# Solute carrier family 2 member 13 (SLC2A13), Sus scrofa [F1SHN8]

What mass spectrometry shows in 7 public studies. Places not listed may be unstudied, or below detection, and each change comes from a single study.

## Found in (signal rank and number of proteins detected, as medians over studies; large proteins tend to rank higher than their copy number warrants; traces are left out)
  pituitary gland  #1100 of 6400 (1 study)
  anterior pituitary cells  #2000 of 6400 (1 study)
  stomach fundus  #1300 of 2400 (1 study)
  caudate nucleus  #2100 of 5100 (1 study)
  pancreas  #3200 of 6500 (2 studies, 3100 to 3200)
  endometrium  #3000 of 5100 (1 study)
  cerebral cortex  #2900 of 4600 (1 study)